== Mus musculus Protein FAM3C (Fam3c) [Q91VU0] (entries 1 to 163 of 326) ==

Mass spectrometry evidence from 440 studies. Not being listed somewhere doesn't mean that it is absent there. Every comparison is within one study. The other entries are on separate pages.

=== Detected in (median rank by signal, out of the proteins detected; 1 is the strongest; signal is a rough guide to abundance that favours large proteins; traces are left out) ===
  cerebrospinal fluid; no. 130 of 900 (8 studies, middle half 110 to 150)
  hepatoma cells; no. 520 of 8600 (1 study)
  oocytes and preimplantation embryos; no. 370 of 2600 (1 study)
  late 2-cell embryo; no. 530 of 5200 (2 studies, 400 to 660)
  urine; no. 280 of 1300 (2 studies, 150 to 410)
  MII oocytes; no. 600 of 5200 (3 studies, 370 to 770)
  pancreatic cancer cells; no. 730 of 7100 (1 study)
  amniotic fluid; no. 210 of 530 (1 study)
  late 1-cell embryo; no. 670 of 5200 (2 studies, 490 to 860)
  2-cell embryo; no. 420 of 1800 (2 studies, 340 to 490)
  subcutaneous adipose tissue; no. 770 of 6200 (2 studies, 590 to 960)
  1-cell embryo; no. 470 of 2000 (2 studies, 400 to 540)
  full-grown oocytes; no. 610 of 3200 (2 studies, 280 to 940)
  oocytes; no. 490 of 2000 (8 studies, middle half 400 to 790)
  intestinal villus; no. 360 of 1000 (1 study)
  mini-oocytes; no. 880 of 6000 (1 study)
  B16-F10 cells; no. 1000 of 7400 (1 study)
  Neuro-2a cells; no. 1100 of 6900 (3 studies, 670 to 1800)
  brain interstitial fluid; no. 290 of 510 (1 study)
  gastric epithelial cells; no. 860 of 4400 (1 study)
  germinal vesicle oocytes; no. 810 of 3800 (2 studies, 520 to 1100)
  sublingual gland; no. 820 of 3900 (1 study)
  metaphase II oocytes; no. 540 of 1600 (1 study)
  4-cell embryo; no. 570 of 1700 (4 studies, 330 to 710)
  sperm; no. 930 of 4200 (3 studies, 370 to 1500)
  mIMCD3 cells; no. 1100 of 5400 (1 study)
  intestinal crypt (Paneth cell-enriched); no. 460 of 1000 (1 study)
  8-cell embryo; no. 640 of 1900 (4 studies, 530 to 990)
  mast cells; no. 1200 of 6600 (1 study)
  visceral adipose tissue; no. 1300 of 6300 (2 studies, 560 to 2000)
  J774A.1 cells; no. 1300 of 5900 (1 study)
  liver-recruited macrophages; no. 1200 of 4600 (1 study)
  blood progenitor cells; no. 1500 of 8300 (1 study)
  Hepa 1-6 cells; no. 1400 of 6100 (2 studies, 830 to 2000)
  macrophages; no. 1300 of 5500 (2 studies, 1200 to 1400)
  morula; no. 920 of 2400 (4 studies, 470 to 1200)
  tenocytes; no. 1500 of 6200 (1 study)
  primary neurons; no. 1800 of 9200 (1 study)
  superior mesenteric artery; no. 970 of 2400 (1 study)
  embryo head; no. 1700 of 7400 (1 study)
  Y1 cells; no. 1200 of 3400 (1 study)
  small cell lung cancer cells; no. 1500 of 5700 (1 study)
  thoracic aorta; no. 1800 of 7900 (1 study)
  pancreatic cancer organoids; no. 1500 of 5100 (1 study)
  submandibular gland; no. 1300 of 3900 (1 study)
  Ba/F3 cells; no. 1500 of 4900 (3 studies, 1100 to 2000)
  EpH4 cells; no. 900 of 1800 (1 study)
  intestine; no. 1700 of 6000 (4 studies, 450 to 1800)
  embryonic fibroblasts; no. 1700 of 6400 (21 studies, middle half 1400 to 2000)
  MIN6 cells; no. 1600 of 5600 (2 studies, 680 to 2600)
  MEF cells; no. 1600 of 5100 (1 study)
  skin fibroblasts; no. 1600 of 5400 (1 study)
  NSC-34 cells; no. 1800 of 6300 (1 study)
  pancreatic islets; no. 1900 of 7200 (4 studies, 1000 to 3000)
  CLU177 cells; no. 1500 of 4100 (1 study)
  activated B cells; no. 2000 of 7800 (2 studies, 1100 to 2900)
  embryo; no. 1700 of 5400 (2 studies, 910 to 2500)
  small intestine epithelium; no. 1500 of 4200 (2 studies)
  prostate; no. 1300 of 3100 (2 studies, 1100 to 1500)
  RIL-175 cells; no. 1000 of 1900 (1 study)
  CD4+ T cells; no. 2000 of 7100 (7 studies, 1000 to 3400)
  cortical astrocytes; no. 2000 of 6500 (1 study)
  splenic red pulp macrophages; no. 1900 of 6400 (1 study)
  stomach; no. 2100 of 7700 (3 studies, 1900 to 2100)
  cultured microglia; no. 2000 of 7000 (1 study)
  hepatocytes; no. 2000 of 6600 (3 studies, 960 to 3300)
  ovary; no. 2000 of 6900 (2 studies)
  calvaria; no. 1700 of 4600 (1 study)
  pelvis; no. 1900 of 6100 (1 study)
  pancreas; no. 2100 of 7400 (2 studies, 2000 to 2200)
  IMG microglial cells; no. 2200 of 7700 (2 studies, 1800 to 2600)
  femur; no. 2000 of 6200 (1 study)
  forearm bone; no. 2000 of 6400 (1 study)
  N9 microglia; no. 2000 of 6300 (1 study)
  forebrain excitatory neurons; no. 1700 of 4700 (1 study)
  bone marrow neutrophils; no. 1500 of 3400 (1 study)
  blood myeloid cells; no. 2000 of 6000 (1 study)
  microglia; no. 2000 of 6100 (8 studies, middle half 1600 to 2300)
  astrocytes; no. 2200 of 6800 (2 studies, 930 to 3400)
  lymph node T cells; no. 2200 of 7000 (1 study)
  cortical projection neurons; no. 1000 of 1400 (1 study)
  BMA3.1A7 cells; no. 2000 of 5500 (1 study)
  3T3-L1 adipocytes; no. 1400 of 3000 (1 study)
  dorsal root ganglion; no. 2500 of 8800 (2 studies, 1700 to 3300)
  bone marrow-derived macrophages; no. 2100 of 6200 (8 studies, middle half 1600 to 2700)
  aorta; no. 1800 of 4400 (3 studies, 1500 to 2100)
  cortical cultures; no. 1800 of 4200 (1 study)
  peritoneal macrophages; no. 2300 of 6800 (1 study)
  fibroblasts; no. 2200 of 6400 (2 studies, 1400 to 3000)
  pancreatic epithelial cells; no. 2000 of 5400 (1 study)
  NCU10K cells; no. 1700 of 3600 (1 study)
  glomeruli; no. 2800 of 9700 (1 study)
  cardiac outflow tract; no. 2200 of 6200 (1 study)
  cortical cultures (Mus musculus with Human alphaherpesvirus 1); no. 1800 of 4100 (1 study)
  CD8+ T cells; no. 2300 of 6800 (10 studies, middle half 2200 to 3000)
  colon epithelial cells; no. 2300 of 6800 (3 studies, 1900 to 4100)
  small intestine; no. 2300 of 6900 (1 study)
  γδT17 cells; no. 2200 of 6100 (1 study)
  primary hepatocytes; no. 2000 of 4900 (2 studies, 910 to 3100)
  B16 cells; no. 2200 of 5600 (1 study)
  leukemia stem cells; no. 2300 of 6100 (2 studies, 2200 to 2300)
  ileum; no. 2300 of 6100 (1 study)
  intestinal organoids; no. 2100 of 5300 (2 studies, 1600 to 2700)
  Purkinje cells; no. 1500 of 2600 (1 study)
  bone marrow inflammatory monocytes; no. 2400 of 6700 (1 study)
  spinal cord macrophages; no. 2700 of 8400 (1 study)
  MH22a cells; no. 2300 of 6300 (1 study)
  brown adipose tissue; no. 2300 of 6000 (3 studies, 880 to 3200)
  C2C12 cells; no. 2500 of 7200 (1 study)
  hematopoietic progenitor cells; no. 2400 of 6600 (1 study)
  NIH-3T3 cells; no. 2200 of 5300 (6 studies, 1400 to 3200)
  B cells; no. 2300 of 6000 (3 studies, 1400 to 2500)
  TtT/GF cells; no. 1300 of 2000 (1 study)
  jejunum; no. 2200 of 5400 (3 studies, 1200 to 2900)
  blastocyst; no. 2000 of 4300 (4 studies, 1400 to 2700)
  reprogrammed hepatocytes; no. 1900 of 3800 (1 study)
  BV-2 cells; no. 2600 of 7100 (2 studies, 2000 to 3200)
  spleen B cells; no. 2400 of 5900 (2 studies, 2300 to 2400)
  lung; no. 2500 of 6400 (12 studies, middle half 2000 to 3000)
  retina; no. 2200 of 4800 (9 studies, middle half 1400 to 2900)
  liver sinusoidal endothelial cells; no. 2600 of 6500 (1 study)
  neural retina; no. 2500 of 6200 (2 studies, 1900 to 3200)
  lung adenocarcinoma cells; no. 2400 of 5500 (1 study)
  AML12 cells; no. 2500 of 5800 (2 studies, 2200 to 2800)
  immortalized bone marrow-derived macrophages; no. 2500 of 5700 (2 studies, 1800 to 3100)
  lymph node fibroblastic reticular cells; no. 1700 of 2800 (1 study)
  aortic root; no. 1600 of 2400 (1 study)
  colon; no. 3100 of 8800 (3 studies, 1500 to 4600)
  calvarial osteoblasts; no. 2300 of 4800 (1 study)
  natural killer cells; no. 2300 of 4600 (1 study)
  cortical neurons; no. 2600 of 6000 (5 studies, 1500 to 2900)
  bone marrow-derived dendritic cells; no. 1900 of 3200 (1 study)
  kidney tubules; no. 2600 of 6100 (2 studies)
  ML-1 cells; no. 2800 of 7000 (1 study)
  subcutaneous white adipose tissue; no. 2900 of 6900 (2 studies, 1400 to 4400)
  RAW264.7 cells (Mus musculus with Streptococcus suis); no. 1800 of 2800 (1 study)
  testis; no. 3100 of 7800 (4 studies, 2200 to 4800)
  tendon; no. 2100 of 3600 (1 study)
  spleen; no. 3200 of 8100 (7 studies, 2200 to 4300)
  skeletal muscle; no. 3100 of 7500 (2 studies, 2600 to 3600)
  saliva; no. 1800 of 2700 (1 study)
  gonadal white adipocytes; no. 3100 of 7600 (1 study)
  iKras PDAC cells; no. 2600 of 5100 (1 study)
  kidney medullary cells; no. 2400 of 4200 (1 study)
  head; no. 2800 of 5800 (1 study)
  Th2 cells; no. 3100 of 7200 (2 studies, 3000 to 3300)
  embryonic stem cells; no. 2700 of 5200 (21 studies, middle half 2300 to 3000)
  osteoclasts; no. 2200 of 3400 (1 study)
  bone marrow; no. 3000 of 6200 (3 studies, 1700 to 4200)
  peritoneal mast cells; no. 2600 of 4700 (1 study)
  cytotoxic T cells; no. 3000 of 6600 (5 studies, 2300 to 3100)
  neural stem cells; no. 3000 of 6500 (2 studies, 2400 to 3600)
  cerebral cortex; no. 3100 of 6900 (6 studies, 1900 to 4300)
  brainstem; no. 2200 of 3300 (1 study)
  lung tumor; no. 2800 of 5500 (1 study)
  T cells; no. 3100 of 6800 (2 studies, 2500 to 3700)
  spinal cord stem cell cultures; no. 2700 of 4900 (1 study)
  peritoneal exudate cells; no. 2600 of 4700 (1 study)
  quadriceps muscle; no. 2400 of 4000 (1 study)
  immortalized macrophages; no. 2700 of 4900 (1 study)
  spermatogonia; no. 3000 of 5900 (2 studies, 1600 to 4300)
  Hoxb8 progenitor cells; no. 2600 of 4800 (1 study)
  Paneth cells; no. 2600 of 4600 (1 study)